**S-phase kinase-associated protein 2 (SKP2) in Homo sapiens [Q13309] (entries 1 to 152 of 305)**

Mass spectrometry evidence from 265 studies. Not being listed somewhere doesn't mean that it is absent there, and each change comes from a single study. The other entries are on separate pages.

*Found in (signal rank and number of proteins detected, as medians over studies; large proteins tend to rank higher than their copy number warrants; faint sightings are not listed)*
Flp-In 293 cells: #2000 of 7700 (1 study)
HEK293A cells: #1700 of 4400 (1 study)
KM12C cells: #2200 of 6800 (1 study)
MO3.13 cells: #1500 of 3200 (1 study)
BE(2)-C cells: #2000 of 5400 (2 studies, 1000 to 3000)
osteosarcoma cells: #2400 of 7100 (1 study)
1321N1 cells: #3100 of 11000 (1 study)
blastocyst: #2300 of 5800 (1 study)
D283 Med cells: #3000 of 9600 (1 study)
QBI-293 cells: #2600 of 7000 (1 study)
neural stem cells: #2900 of 8400 (2 studies, 2700 to 3000)
Flp-In T-REx 293 cells: #2900 of 8300 (1 study)
OV81.2 cells: #2800 of 7200 (1 study)
KM12SM cells: #2700 of 6700 (1 study)
2-cell embryo: #2600 of 6100 (1 study)
Caco-2 cells (Homo sapiens with Severe acute respiratory syndrome coronavirus 2): #2600 of 5900 (2 studies, 2500 to 2700)
Ishikawa cells: #2800 of 6800 (1 study)
T-REx-293 cells: #2900 of 7100 (2 studies, 2800 to 3000)
ACH-3P cells: #1800 of 2600 (1 study)
A673 cells: #2900 of 6300 (1 study)
HEK293T cells: #3000 of 7000 (20 studies, middle half 2600 to 4000)
HAP1 cells: #3100 of 7100 (9 studies, middle half 2900 to 3300)
HEK293 Flp-In cells: #3400 of 8400 (1 study)
LX-2 cells: #3200 of 7300 (2 studies, 1800 to 4600)
melanoma cells: #3300 of 7400 (1 study)
HL-60 cells: #2800 of 5300 (3 studies, 2600 to 3600)
LM3 cells: #2800 of 5300 (1 study)
Caco-2 cells: #2600 of 4500 (3 studies, 2500 to 2700)
THP-1 cells: #2800 of 5100 (5 studies, 1900 to 4300)
RC-K8 cells: #3500 of 7800 (1 study)
Kasumi-1 cells: #2700 of 4500 (1 study)
Calu-3 cells (Homo sapiens with Severe acute respiratory syndrome coronavirus 2): #3400 of 7400 (1 study)
HEK293 cells: #3400 of 7100 (24 studies, middle half 2900 to 3800)
Huh7 cells: #3500 of 7600 (7 studies, 2700 to 5000)
SKOV3-IP1 cells: #3200 of 6300 (1 study)
Calu-3 cells: #3400 of 7400 (1 study)
SK-MEL-147 cells: #3600 of 8000 (1 study)
neural progenitor cells: #3500 of 7500 (2 studies, 3200 to 3800)
placenta barrier model: #3500 of 7200 (1 study)
hESC-derived organoids: #3500 of 7200 (1 study)
HMC3 cells: #3700 of 8100 (2 studies, 2800 to 4600)
embryonic stem cells: #3700 of 8100 (4 studies, 3500 to 4100)
HUVEC-CS cells: #3200 of 5900 (1 study)
PNT1A cells: #3100 of 5300 (1 study)
A375 cells: #3800 of 8000 (3 studies, 3700 to 4600)
giant cell tumor of bone cells: #3600 of 7000 (1 study)
BeWo b30 cells: #2700 of 4000 (1 study)
SK-N-BE(2)-C cells: #3000 of 4700 (1 study)
UT-7 cells: #3300 of 5900 (1 study)
293T cells: #3800 of 7600 (1 study)
induced pluripotent stem cells: #3900 of 8000 (9 studies, middle half 3400 to 4100)
293T cells (Homo sapiens with Severe acute respiratory syndrome coronavirus 2): #3900 of 7600 (1 study)
cervical squamous cell carcinoma cells: #3500 of 6300 (1 study)
lymphoma cell lines: #4300 of 9100 (1 study)
fibroblasts: #3900 of 7600 (1 study)
OVCAR-8 cells: #3700 of 6600 (1 study)
A2780 cells: #3900 of 7600 (2 studies)
GP2d cells: #3600 of 6200 (1 study)
SK-N-BE(2) cells: #3700 of 6800 (2 studies, 3600 to 3800)
iPSC-derived cardiomyocytes: #4200 of 8600 (2 studies, 2200 to 6100)
MFM223 and MDA-MB-231 cells: #3800 of 6900 (1 study)
Huh7 cells (Homo sapiens with Severe acute respiratory syndrome coronavirus 2): #4000 of 7600 (1 study)
RKO cells: #3500 of 5800 (2 studies, 2500 to 4400)
K562 cells: #3700 of 6600 (12 studies, middle half 3300 to 3900)
EGI-1 cells: #3500 of 5800 (1 study)
BT-474 cells: #4100 of 8000 (2 studies, 2700 to 5400)
SW480 cells: #4000 of 7700 (4 studies, 2900 to 5700)
SK-MEL-28 cells: #4800 of 11000 (1 study)
RS4;11 cells: #3500 of 5800 (1 study)
cancer cell lines: #3800 of 6900 (2 studies, 3200 to 4400)
A549-ACE2 cells: #3300 of 5100 (1 study)
embryoid bodies: #3200 of 4700 (1 study)
KM12 cells: #3800 of 6700 (1 study)
SH-SY5Y cells: #4300 of 8400 (7 studies, 3400 to 5400)
SUM159PT cells: #3800 of 6400 (1 study)
AC16 cells: #3800 of 6500 (2 studies, 3300 to 4300)
KYSE-270 cells: #4300 of 8300 (1 study)
Huh7 cells (Homo sapiens with SARS coronavirus): #3800 of 6500 (1 study)
MelJuSo cells: #3900 of 6700 (1 study)
NCI-H1975 cells: #4200 of 7900 (1 study)
HCT-15 cells: #3500 of 5400 (1 study)
Jurkat cells: #4000 of 7100 (10 studies, middle half 3100 to 4100)
SU.86.86 cells: #4300 of 7900 (1 study)
U937 cells: #4000 of 6800 (2 studies, 3600 to 4300)
prostate cancer cells: #4400 of 8400 (2 studies, 3700 to 5200)
stem cell-derived cerebral organoids: #3600 of 5600 (1 study)
MDA-MB-231 cells: #3800 of 6200 (2 studies, 3200 to 4500)
germinal vesicle oocytes: #3800 of 6000 (1 study)
PLB-985 cells: #3800 of 5900 (1 study)
U2OS cells: #4400 of 8000 (5 studies, 4000 to 5300)
LS174T cells: #3800 of 6000 (1 study)
Ewing sarcoma xenograft tumors (Homo sapiens with Mus musculus): #3700 of 5600 (1 study)
OVCAR-3 cells: #4700 of 8700 (2 studies, 3400 to 5900)
MV4-11 cells: #4500 of 8100 (2 studies, 3100 to 5900)
MCF7 cells: #4400 of 7400 (2 studies, 3900 to 4800)
A431 cells: #4500 of 8000 (2 studies, 4200 to 4800)
SW620 cells: #4200 of 6800 (3 studies, 2300 to 4500)
MOLT-4 cells: #4000 of 6100 (1 study)
MDA-MB-468 cells: #5400 of 11000 (1 study)
bone marrow mesenchymal stem cells: #4400 of 7100 (1 study)
AML cells: #3900 of 5700 (1 study)
HepG2 cells: #4700 of 7900 (6 studies, 3400 to 5700)
LPS141 cells: #4300 of 6600 (1 study)
OECM-1 cells: #4300 of 6700 (1 study)
HT-1080 cells: #4900 of 8500 (2 studies, 4200 to 5500)
BLM cells: #4600 of 7700 (1 study)
NB4 cells: #4100 of 6000 (1 study)
HCT116 cells: #5000 of 8800 (4 studies, 4700 to 5800)
foreskin fibroblasts: #5000 of 9000 (1 study)
H441 cells: #4700 of 7700 (2 studies, 4600 to 4800)
Merkel cell carcinoma xenograft tumor (Homo sapiens with Mus musculus): #5600 of 11000 (1 study)
OCI-Ly1 cells: #4800 of 7900 (1 study)
colon cancer cells: #4300 of 6100 (1 study)
MIA PaCa-2 cells: #4800 of 7800 (2 studies, 4700 to 5000)
T-ALL cells: #4700 of 7500 (1 study)
cultured breast cell line: #4600 of 6900 (1 study)
HT-29 cells: #5300 of 9100 (3 studies, 3800 to 6000)
OV231 cells: #4700 of 7200 (1 study)
Hep3B2.1-7 cells: #4600 of 6600 (1 study)
iPSC-derived cardiac cells: #4700 of 6800 (1 study)
Huh7 cells (Homo sapiens with MERS coronavirus): #4700 of 6900 (1 study)
NCI-H2030 cells: #5000 of 7900 (1 study)
SaOS-2 cells: #4700 of 7000 (1 study)
SNU-C5 cells (Homo sapiens with Escherichia coli): #5500 of 9100 (1 study)
HaCaT cells: #5300 of 8400 (1 study)
BT-20 cells: #5200 of 8100 (1 study)
glioblastoma cells: #4900 of 7200 (1 study)
SNU-C5 cells: #5200 of 8000 (1 study)
osteoblasts: #4900 of 7100 (1 study)
Mast97 cells: #5500 of 8700 (1 study)
LNCaP cells: #5600 of 8800 (1 study)
NALM-6 cells: #5300 of 8100 (1 study)
LS180 cells: #6200 of 11000 (1 study)
cultured cancer cells: #5400 of 8300 (1 study)
MAST109 cells: #5600 of 8700 (1 study)
SW1463 cells: #5600 of 8600 (1 study)
lentoid bodies: #5800 of 8700 (1 study)
trophectoderm-like cells: #5900 of 8600 (1 study)
PC-3 cells: #6300 of 9000 (1 study)
NCI-H660 cells: #6500 of 9500 (1 study)

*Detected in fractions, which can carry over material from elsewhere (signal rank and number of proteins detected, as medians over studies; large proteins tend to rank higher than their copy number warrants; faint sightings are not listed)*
HEK293T cells, REEP5-positive ER membrane vesicles: #880 of 3700 (1 study)

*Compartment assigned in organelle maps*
nucleus: NCI-H1568 cells, NCI-H1975 cells, NCI-H2009 cells, NCI-H727 cells
nucleosol: HCC827 cells, MCF7 cells, NCI-H322 cells

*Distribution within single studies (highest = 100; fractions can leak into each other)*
HCC1187 cells 100, HCC1937 cells 89, HCC70 cells 74, HCC1954 cells 67, down to MCF7 cells 40
BT-20 cells 100, CAL-51 cells 89, HCC38 cells 41, MDA-MB-157 cells 36, down to MCF7 cells 20
embryonic stem cells 100, embryoid bodies 70, foreskin fibroblasts 57
SU.86.86 cells 100, KYSE-270 cells 99, COR-L24 cells 22, TT cells 2
Jurkat cells 100, HEK293T cells 83, SK-N-AS cells 81, CAL-33 cells 40
Huh7 cells 100, Hep3B cells 90, HuH-6 cells 72, PH5CH hepatocytes 59, down to PLC/PRF/5 cells 3
SK-MEL-147 cells 100, LPS141 cells 81, NCI-H1975 cells 71, Jurkat cells 68, down to SK-MEL-2 cells 15
Huh7 cells 100, Hep3B cells 90, PH5CH-LTm cells 85, PH5CM-LTb1 cells 80, down to PLC/PRF/5 cells 3
NOMO-1 cells 100, K562 cells 41, MOLM-16 cells 18